Title: Arabidopsis thaliana CRK10, Cysteine-rich receptor-like protein kinase 10

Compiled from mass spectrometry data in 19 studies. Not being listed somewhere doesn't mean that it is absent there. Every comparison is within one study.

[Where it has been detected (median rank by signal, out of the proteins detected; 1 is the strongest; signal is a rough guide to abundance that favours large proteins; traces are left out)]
- leaf epidermis (Arabidopsis thaliana with Fusarium graminearum)  no. 670 of 3600 (1 study)
- leaf epidermis  no. 710 of 3700 (1 study)
- shoot  no. 2500 of 6000 (3 studies, 2400 to 4400)
- leaf  no. 1700 of 2600 (1 study)
- whole plant  no. 2600 of 4600 (3 studies, 2300 to 4900)
- seedling  no. 3100 of 4700 (5 studies, 1200 to 3400)

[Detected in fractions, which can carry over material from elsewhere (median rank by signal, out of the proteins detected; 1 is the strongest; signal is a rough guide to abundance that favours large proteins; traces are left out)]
- leaf, membranes  no. 560 of 2600 (1 study)
- chloroplasts  no. 1100 of 3700 (1 study)

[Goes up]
- pNHP1 line vs wild type — leaves of 28-day-old Arabidopsis thaliana plants — 2.2x (n=3)
- pNHP2 line vs wild type — leaves of 28-day-old Arabidopsis thaliana plants — 2.4x (n=3)
- clpc1 mutant vs wild type — seedlings of Arabidopsis thaliana Col-0 — 1.7x (n=3)
- nitrogen starvation vs control with nitrogen — Arabidopsis thaliana Col-0 plants — 9.1x (n=4)
- nitrogen starvation vs control with nitrogen, in atg8 nine-gene mutant — Arabidopsis thaliana plants — 120x (n=4)

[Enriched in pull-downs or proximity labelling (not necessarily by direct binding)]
- FER-GFP pull-down vs Lti6b-GFP pull-down, both Silwet mock treated — anti-GFP pull-downs from rosettes of 5-week-old Arabidopsis thaliana Col-0 plants — 3.4x (n=4)
- CASP1-TurboID vs cytosolic TurboID — streptavidin pull-downs from roots of Arabidopsis thaliana seedlings fed biotin — quantified only in CASP1-TurboID (n=3)
- CASP1-TurboID vs plasma membrane TurboID (SYP122) — streptavidin pull-downs from roots of Arabidopsis thaliana seedlings fed biotin — 6.5x (n=3)